Leucine-rich repeat-containing protein 40 (LRRC40), Homo sapiens (entries 1 to 253 of 761)

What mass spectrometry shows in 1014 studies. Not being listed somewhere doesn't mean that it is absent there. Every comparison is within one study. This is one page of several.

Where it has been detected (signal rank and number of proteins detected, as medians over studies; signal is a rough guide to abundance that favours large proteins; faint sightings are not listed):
Huh7 xenograft tumor (Homo sapiens with Mus musculus) [#94 of 4400 (1 study)]
oocytes [#170 of 1900 (1 study)]
H1944 cells [#220 of 2700 (1 study)]
germinal vesicle oocytes [#480 of 6000 (1 study)]
NT2-D1 cells [#470 of 4800 (1 study)]
2-cell embryo [#540 of 6100 (1 study)]
MFM223 and MDA-MB-231 cells [#590 of 6900 (1 study)]
embryoid bodies [#650 of 7200 (1 study)]
OCI-Ly1 cells [#690 of 7900 (1 study)]
HAP1 cells [#670 of 7100 (11 studies, middle half 560 to 990)]
UM-UC-3 cells [#530 of 4100 (2 studies, 500 to 560)]
patient-derived glioblastoma cells [#530 of 4100 (1 study)]
NCI-H1568 cells [#720 of 7200 (1 study)]
induced neurons [#680 of 5900 (5 studies, 650 to 1500)]
iPSC-derived neuronal cells [#810 of 7600 (1 study)]
NALM-6 cells [#900 of 8100 (1 study)]
Mast97 cells [#930 of 8700 (1 study)]
COR-L24 cells [#920 of 8500 (1 study)]
osteosarcoma cells [#860 of 7100 (1 study)]
iPSC-derived neural cells [#940 of 8300 (1 study)]
neural stem cells [#970 of 8400 (2 studies, 710 to 1200)]
PSN1 cells [#1000 of 8900 (1 study)]
MAST109 cells [#1000 of 8700 (1 study)]
Flp-In T-REx 293 cells [#990 of 8300 (1 study)]
KCNR cells [#1000 of 8700 (1 study)]
IGROV1 cells [#790 of 5200 (1 study)]
cortical organoids [#790 of 4900 (4 studies, 560 to 1000)]
CaOV3 cells [#800 of 5000 (1 study)]
prostate tumor orthograft (Homo sapiens with Mus musculus) [#620 of 3000 (1 study)]
entorhinal cortex [#800 of 4800 (1 study)]
KURAMOCHI cells [#820 of 5100 (1 study)]
KG-1 cells [#910 of 6000 (1 study)]
lentoid bodies [#1100 of 8700 (1 study)]
bone marrow stromal stem cells [#730 of 3700 (1 study)]
lymphoma cell lines [#1200 of 9100 (1 study)]
RS4;11 cells [#940 of 5800 (1 study)]
ES-2 cells [#860 of 4800 (1 study)]
MOLT-4 cells [#930 of 5600 (2 studies, 830 to 1000)]
pluripotent stem cell-derived neurons [#790 of 4100 (1 study)]
CHP-212 cells [#550 of 1900 (1 study)]
Burkitt lymphoma tumor [#880 of 4900 (1 study)]
stem cell-derived cerebral organoids [#950 of 5600 (1 study)]
iPSC-derived dopaminergic neurons [#1200 of 8800 (1 study)]
testis [#970 of 5700 (1 study)]
U937 cells [#1000 of 5800 (5 studies, 720 to 1200)]
iPSC-derived neurons [#1100 of 6800 (6 studies, 640 to 2100)]
Flp-In 293 cells [#1200 of 7700 (1 study)]
KG-1a cells [#1000 of 6000 (1 study)]
iPS cells [#770 of 3400 (5 studies, 560 to 1100)]
KYSE-270 cells [#1200 of 8300 (1 study)]
bone marrow mesenchymal stem cells [#990 of 5500 (2 studies, 780 to 1200)]
giant cell tumor of bone cells [#1100 of 7000 (1 study)]
HEK293T cells (Homo sapiens with Severe acute respiratory syndrome coronavirus 2) [#970 of 5200 (1 study)]
BT-549 cells [#1000 of 5900 (4 studies, 840 to 1500)]
A2780 cells [#1200 of 7300 (3 studies, 770 to 1600)]
induced pluripotent stem cells [#1100 of 7000 (20 studies, middle half 960 to 1400)]
brain organoids (Homo sapiens with Oropouche virus) [#990 of 5200 (1 study)]
293T cells (Homo sapiens with Severe acute respiratory syndrome coronavirus 2) [#1200 of 7600 (1 study)]
osteoblasts [#1200 of 7100 (1 study)]
NT2 cells [#1100 of 6100 (2 studies, 860 to 1300)]
iPSC-derived midbrain progenitor cells [#1100 of 6700 (1 study)]
SaOS-2 cells [#1000 of 5400 (2 studies, 760 to 1300)]
D283 Med cells [#1400 of 9600 (1 study)]
HEK293T cells [#1000 of 5400 (44 studies, middle half 820 to 1300)]
SNU-387 cells [#1100 of 6300 (2 studies, 700 to 1600)]
iPSC-derived cortical neurons [#1000 of 5500 (2 studies, 670 to 1400)]
ME-1 cells [#1100 of 5800 (1 study)]
embryonic stem cells [#1200 of 7200 (5 studies, 520 to 1600)]
iPSC-derived cardiac cells [#1200 of 6800 (1 study)]
K029A cells [#1200 of 6600 (1 study)]
GAMG cells [#1200 of 7000 (2 studies, 750 to 1600)]
dermal microvascular endothelial cells [#1200 of 6700 (2 studies, 1000 to 1300)]
JHOC-5 cells [#1200 of 6900 (2 studies, 760 to 1600)]
MelJuSo cells [#1200 of 6700 (1 study)]
H9 embryonic stem cells [#980 of 4600 (1 study)]
HEL92.1.7 cells [#1100 of 5800 (1 study)]
KM12SM cells [#1200 of 6700 (1 study)]
HaCaT cells (Homo sapiens with Human alphaherpesvirus 1) [#1100 of 5800 (1 study)]
UT-7 cells [#1100 of 5900 (1 study)]
NCI-H660 cells [#1400 of 9500 (1 study)]
TEX cells [#1200 of 6800 (1 study)]
KM12C cells [#1200 of 6800 (1 study)]
MEG-01 cells [#1300 of 7300 (2 studies, 1000 to 1500)]
HL-60 cells [#1100 of 5500 (4 studies, 630 to 1100)]
A673 cells [#1100 of 5900 (2 studies, 920 to 1400)]
medulloblastoma [#1300 of 7700 (2 studies, 1200 to 1400)]
kidney tubular epithelial cells [#1400 of 9200 (1 study)]
midbrain organoids [#990 of 4400 (2 studies, 740 to 1200)]
cholangiocytes [#1300 of 7500 (1 study)]
ovarian clear cell carcinoma cells [#1200 of 6100 (1 study)]
A1847 cells [#1000 of 4400 (1 study)]
EOL-1 cells [#1200 of 5900 (1 study)]
HEK293 Flp-In cells [#1400 of 8400 (1 study)]
SK-MEL-147 cells [#1400 of 8000 (1 study)]
LM2 cells [#1300 of 7400 (1 study)]
MRC-5 cells (Homo sapiens with Simian adenovirus Y25 with Severe acute respiratory syndrome coronavirus 2) [#1200 of 5900 (1 study)]
Ewing sarcoma cells [#1300 of 7300 (1 study)]
PLB-985 cells [#1200 of 5900 (1 study)]
CHLA-266 cells [#830 of 2700 (1 study)]
SD-1 cells [#1200 of 5700 (1 study)]
PL-21 cells [#1200 of 5700 (1 study)]
MM6 cells [#1200 of 5900 (1 study)]
foreskin fibroblasts [#1400 of 7200 (1 study)]
cerebral organoids [#1200 of 5700 (8 studies, middle half 1000 to 1600)]
medulloblastoma tumor [#1500 of 8300 (1 study)]
ML-2 cells [#1200 of 5800 (1 study)]
telencephalic organoids [#1200 of 5900 (1 study)]
SKM-1 cells [#1300 of 6000 (1 study)]
placenta barrier model [#1400 of 7000 (1 study)]
RC-K8 cells [#1400 of 7800 (1 study)]
U1 cells (Homo sapiens with Human immunodeficiency virus 1) [#1300 of 6400 (1 study)]
MD55A3 cells [#1400 of 7700 (1 study)]
cortical plate [#840 of 2600 (1 study)]
iPSC-derived astrocytes (Homo sapiens with JC polyomavirus) [#1400 of 7600 (1 study)]
OCI-AML5 cells [#1300 of 5900 (1 study)]
HFFF2 cells (Homo sapiens with Human betaherpesvirus 5) [#1400 of 6800 (1 study)]
hESC-derived organoids [#1400 of 7200 (1 study)]
1321N1 cells [#1700 of 11000 (1 study)]
Ishikawa cells [#1200 of 5400 (2 studies, 1100 to 1400)]
brain endothelial cells [#1600 of 8500 (1 study)]
prefrontal cortex [#1600 of 8500 (1 study)]
glioma stem cells [#1400 of 7000 (3 studies, 1400 to 3000)]
SCaBER cells [#1200 of 5400 (1 study)]
HT-29 cells [#1500 of 7500 (5 studies, 1300 to 3300)]
colon [#1300 of 5800 (2 studies, 1000 to 1600)]
skeletal muscle fibers [#910 of 2800 (2 studies, 490 to 1300)]
OCI cells [#920 of 2900 (1 study)]
H441 cells [#1500 of 7700 (2 studies, 1400 to 1600)]
OVSAHO cells [#1200 of 5000 (1 study)]
CD8+ T cells [#930 of 2900 (1 study)]
SET-2 cells [#1300 of 5900 (1 study)]
HEK293 cells [#1300 of 5900 (48 studies, middle half 1000 to 1700)]
QBI-293 cells [#1500 of 7000 (1 study)]
neuroblastoma cells [#1100 of 3800 (1 study)]
293T cells [#1300 of 5400 (2 studies, 1200 to 1400)]
Mono-Mac-6 cells [#1400 of 6000 (1 study)]
neural progenitor cells [#1300 of 5700 (5 studies, 990 to 1800)]
low-grade serous ovarian cancer cells [#1000 of 3400 (1 study)]
hippocampal graft (Homo sapiens with Mus musculus) [#1500 of 7600 (1 study)]
differentiated neural progenitor cells [#1400 of 5900 (1 study)]
MDA-MB-468 cells [#1300 of 5600 (5 studies, 1000 to 2000)]
MEL202 R625G-DEG cells [#1600 of 7900 (1 study)]
OPM-2 cells [#1600 of 8100 (1 study)]
SH-SY5Y cells [#1600 of 7500 (12 studies, middle half 1200 to 2000)]
SNU-C5 cells (Homo sapiens with Escherichia coli) [#1700 of 9100 (1 study)]
lung adenocarcinoma cells [#1500 of 7100 (2 studies, 1100 to 2000)]
blastocyst [#1400 of 5800 (1 study)]
HFFF2 cells [#1500 of 6700 (1 study)]
VCaP cells [#1400 of 6300 (2 studies, 1200 to 1700)]
lung endothelial cells [#1700 of 8500 (1 study)]
HUVEC-CS cells [#1400 of 5900 (1 study)]
SW620 cells [#1500 of 6700 (4 studies, 850 to 2200)]
NIH:OVCAR-3 cells [#1300 of 4900 (1 study)]
HUVEC [#1500 of 6500 (5 studies, 1200 to 1900)]
bone marrow plasma cells [#1400 of 5900 (1 study)]
lung [#1800 of 8800 (3 studies, 1700 to 3400)]
OECM-1 cells [#1500 of 6700 (1 study)]
SIG-M5 cells [#1400 of 5800 (1 study)]
high-grade glioma [#1300 of 4600 (1 study)]
SW1463 cells [#1700 of 8600 (1 study)]
kidney endothelial cells [#1700 of 8500 (1 study)]
hTERT RPE-1 cells [#1700 of 7800 (2 studies, 1000 to 2300)]
blood [#1100 of 3400 (1 study)]
TIG-3 cells [#1500 of 6700 (1 study)]
LP-1 cells [#1700 of 8100 (1 study)]
SUM159PT cells [#1400 of 5600 (5 studies, 1200 to 2200)]
renal proximal tubular epithelial cells (Homo sapiens with BK polyomavirus) [#1700 of 7500 (1 study)]
brain microvascular endothelial cells [#1300 of 4900 (5 studies, 960 to 2200)]
teratoma [#1100 of 3400 (1 study)]
pluripotent stem cells [#1400 of 5600 (1 study)]
T-REx-293 cells [#1600 of 7100 (2 studies, 1500 to 1700)]
Huh7 cells (Homo sapiens with MERS coronavirus) [#1600 of 6900 (1 study)]
iPSC-derived cardiomyocyte differentiation culture [#1300 of 4400 (1 study)]
melanoma [#1700 of 7400 (2 studies, 1200 to 2100)]
SNU-423 cells [#1600 of 6600 (1 study)]
iPSC-derived midbrain dopaminergic neurons [#1600 of 6800 (2 studies, 1500 to 1700)]
GP2d cells [#1500 of 6200 (1 study)]
mesenchymal stem cells [#1600 of 6900 (2 studies, 1500 to 1700)]
KBM-7 cells [#1700 of 7500 (1 study)]
cytotrophoblast progenitor cells [#1100 of 2900 (1 study)]
HaCaT cells [#1800 of 8400 (3 studies, 1100 to 2300)]
RMG-1 cells [#1000 of 2500 (1 study)]
AC16 cells [#1600 of 6500 (2 studies, 1500 to 1700)]
neural stem cell spheroids [#1000 of 2600 (1 study)]
ventricular zone [#1000 of 2600 (1 study)]
renal proximal tubular epithelial cells [#1700 of 7500 (1 study)]
H1975 cells [#1100 of 3000 (1 study)]
LX-2 cells [#1700 of 7300 (2 studies)]
ileum [#1200 of 3500 (1 study)]
U2OS cells [#1400 of 5000 (19 studies, middle half 1200 to 1800)]
MOLM-13 cells [#1500 of 5800 (3 studies, 1400 to 1600)]
cardiac endothelial cells [#1900 of 8400 (1 study)]
Hs 578T cells [#1500 of 5600 (2 studies, 800 to 2200)]
Huh7 cells (Homo sapiens with SARS coronavirus) [#1600 of 6500 (1 study)]
LPS141 cells [#1700 of 6600 (1 study)]
iPSC-derived podocytes [#1200 of 3400 (1 study)]
IMR-90 cells [#1800 of 7500 (1 study)]
SNU-C5 cells [#1800 of 8000 (1 study)]
liver endothelial cells [#1900 of 8400 (1 study)]
blood outgrowth endothelial cells [#1900 of 8300 (1 study)]
Huh7 cells [#1800 of 7500 (8 studies, middle half 1400 to 2600)]
iPSC-derived cardiomyocytes [#1600 of 6200 (5 studies, 1200 to 3300)]
mesangial cells [#1700 of 6800 (1 study)]
AML blasts [#1600 of 5800 (2 studies, 300 to 2800)]
Expi293F cells [#1200 of 3400 (1 study)]
dermal lymphatic endothelial cells [#1400 of 4600 (1 study)]
AC16 cells (Homo sapiens with Severe acute respiratory syndrome coronavirus 2) [#1400 of 4400 (1 study)]
endothelial cells [#1400 of 4300 (1 study)]
hematopoietic stem cells [#1200 of 3500 (1 study)]
HEK293A cells [#1400 of 4400 (1 study)]
EA.hy926 cells [#1800 of 7900 (2 studies, 1500 to 2100)]
peripheral blood mononuclear cells [#1600 of 6100 (4 studies, 1100 to 2800)]
HMC3 cells [#1900 of 8100 (2 studies, 1700 to 2000)]
T24 cells [#1400 of 4400 (4 studies, 940 to 1700)]
MCF10A cells [#1700 of 6800 (6 studies, 1400 to 4400)]
ChiPS4 cells [#1300 of 3900 (1 study)]
Huh7 cells (Homo sapiens with Severe acute respiratory syndrome coronavirus 2) [#1600 of 5900 (2 studies, 1300 to 2000)]
A549-hACE2 cells (Homo sapiens with Severe acute respiratory syndrome coronavirus 2) [#1700 of 6700 (1 study)]
DAOY cells [#1600 of 5900 (2 studies, 1400 to 1900)]
CA1 region of hippocampus [#1500 of 5300 (1 study)]
iPSC-derived myoblasts [#1600 of 5700 (1 study)]
A549-hACE2 cells [#1700 of 6700 (1 study)]
H1299 cells [#1800 of 7300 (3 studies, 1000 to 3000)]
reticulocytes [#730 of 1200 (1 study)]
T-ALL cells [#1800 of 7500 (1 study)]
cortical neurons [#1000 of 2200 (1 study)]
MO3.13 cells [#1200 of 3200 (1 study)]
double-positive cells [#1600 of 5800 (1 study)]
Ewing sarcoma xenograft tumors (Homo sapiens with Mus musculus) [#1600 of 5600 (1 study)]
THP-1 macrophages (Homo sapiens with Vaccinia virus) [#1800 of 7200 (1 study)]
RD cells (Homo sapiens with Enterovirus A71) [#1100 of 2600 (1 study)]
iPSC-derived cardioids [#1500 of 4600 (1 study)]
SU.86.86 cells [#1900 of 7900 (1 study)]
mobilized peripheral blood CD34+ cells [#2000 of 8300 (1 study)]
peripheral blood AML blasts [#1600 of 5500 (1 study)]
head and neck squamous cell carcinoma tumor [#2100 of 9200 (1 study)]
BT-474 cells [#1700 of 5800 (4 studies, 1500 to 1900)]
MIA PaCa-2 cells [#1700 of 5600 (10 studies, middle half 1400 to 1800)]
bone marrow reticulocytes [#920 of 1700 (1 study)]
cancer cell lines [#1800 of 6900 (2 studies, 1700 to 2000)]
tumor pericytes [#1600 of 5600 (1 study)]
pancreatic cancer cells [#1900 of 7000 (2 studies, 1700 to 2000)]
trophectoderm-like cells [#2100 of 8600 (1 study)]
NB1 cells [#2000 of 8300 (2 studies, 2000 to 2100)]
RD cells [#2000 of 7700 (2 studies, 1200 to 2800)]
BJ-5ta cells [#1800 of 6400 (1 study)]
MNT-1 cells [#1700 of 5800 (2 studies, 1300 to 2100)]
astrocytes [#1400 of 4000 (3 studies, 1000 to 3100)]
white matter [#1600 of 5200 (2 studies, 1600 to 1700)]
platelets [#1300 of 3500 (3 studies, 1200 to 1500)]
SW1990 cells [#1900 of 7000 (1 study)]
cancer-associated fibroblasts [#1900 of 6700 (2 studies, 1800 to 1900)]
fibroblasts (Homo sapiens with Murine respirovirus) [#1900 of 7300 (1 study)]